Sus scrofa ACTR2 (Actin related protein 2)

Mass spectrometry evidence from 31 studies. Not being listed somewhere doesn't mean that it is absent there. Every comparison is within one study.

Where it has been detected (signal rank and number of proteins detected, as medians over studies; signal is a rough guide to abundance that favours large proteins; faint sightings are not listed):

- oocytes: no. 55 of 1700 (1 study)
- peripheral blood mononuclear cells: no. 87 of 2800 (1 study)
- lung: no. 160 of 4600 (1 study)
- airway leukocytes: no. 170 of 2400 (1 study)
- jejunum: no. 240 of 3500 (1 study)
- lung lower lobe: no. 240 of 3200 (1 study)
- lung upper lobe: no. 240 of 2900 (1 study)
- ileum: no. 280 of 3300 (1 study)
- pancreatic ductal organoids: no. 460 of 8300 (1 study)
- proximal colon: no. 300 of 3500 (1 study)
- artery: no. 240 of 2100 (1 study)
- pituitary gland: no. 500 of 6400 (1 study)
- stomach fundus: no. 320 of 2400 (1 study)
- glomerulus: no. 240 of 1400 (1 study)
- caudate nucleus: no. 500 of 5100 (1 study)
- pancreas: no. 590 of 6500 (2 studies, 470 to 700)
- lung: no. 360 of 2400 (1 study)
- cecum: no. 460 of 3500 (1 study)
- distal colon: no. 460 of 3200 (1 study)
- cerebral cortex: no. 570 of 4600 (1 study)
- endometrium: no. 620 of 5100 (1 study)
- right ventricle: no. 640 of 5000 (1 study)
- liver: no. 560 of 3700 (2 studies, 400 to 720)
- breast: no. 470 of 2200 (1 study)
- left ventricle: no. 720 of 5000 (1 study)
- longissimus dorsi muscle: no. 720 of 5100 (1 study)
- left atrium: no. 740 of 5200 (1 study)
- granulosa cells: no. 670 of 3700 (2 studies, 660 to 680)
- right atrium: no. 790 of 5200 (1 study)
- kidney: no. 690 of 3300 (1 study)
- duodenum: no. 720 of 3500 (1 study)
- anterior pituitary cells: no. 980 of 6400 (1 study)
- blood plasma: no. 410 of 1000 (1 study)
- fermented sausage (Sus scrofa with Lactococcus lactis): no. 580 of 1900 (1 study)
- stomach pylorus: no. 750 of 3000 (1 study)
- bladder urothelium: no. 330 of 490 (1 study)
- IPEC-J2 cells (Sus scrofa with Salmonella enterica): no. 820 of 2100 (1 study)
- IPEC-J2 cells: no. 840 of 2000 (1 study)
- skeletal muscle: no. 1100 of 3000 (1 study)
- heart: no. 1100 of 2400 (1 study)
- heart left ventricle: no. 1400 of 3500 (1 study)

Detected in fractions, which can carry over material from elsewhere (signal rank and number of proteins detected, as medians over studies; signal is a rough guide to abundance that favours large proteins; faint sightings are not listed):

- gastric parietal cells, tubulovesicles: no. 99 of 2400 (1 study)
- artery, decellularized extracellular matrix: no. 270 of 2400 (1 study)
- gastric parietal cells, stimulation-associated vesicles: no. 330 of 2400 (1 study)
- seminal plasma, extracellular vesicles: no. 350 of 1700 (1 study)

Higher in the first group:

- Duchenne muscular dystrophy model (DMD exon 52 deletion) vs wild type, in skeletal muscle (tibialis cranialis) of 3.5-month-old pigs: 1.8x (n=3)

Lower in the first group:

- 6 months vs 0 months old, large-body Lijiang pigs, in longissimus dorsi muscle of large-body Lijiang pigs: 1.8x (n=3)
- 6 months vs 0 months old, small-body Lijiang pigs, in longissimus dorsi muscle of small-body Lijiang pigs: 1.8x (n=3)